**Chaetomium thermophilum CTHT_0051400 (Multiprotein-bridging factor 1)**

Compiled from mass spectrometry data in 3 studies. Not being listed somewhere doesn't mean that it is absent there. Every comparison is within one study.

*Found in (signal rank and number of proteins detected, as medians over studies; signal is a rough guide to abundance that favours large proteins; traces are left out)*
cultured cells: rank 520 of 5000 (1 study)
mycelium: rank 1900 of 3700 (1 study)

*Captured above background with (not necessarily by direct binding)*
SND3-TwinStrep/CCDC47-FLAG pull-down vs wild-type control pull-down [anti-FLAG pull-downs from Chaetomium thermophilum membranes]: 3.6× (n=4)
SND3-TwinStrep/CCDC47-FLAG pull-down vs wild-type control pull-down, both in the ribosome-pellet fraction [ribosome-pellet fraction of anti-FLAG pull-downs from Chaetomium thermophilum membranes]: 4.5× (n=4)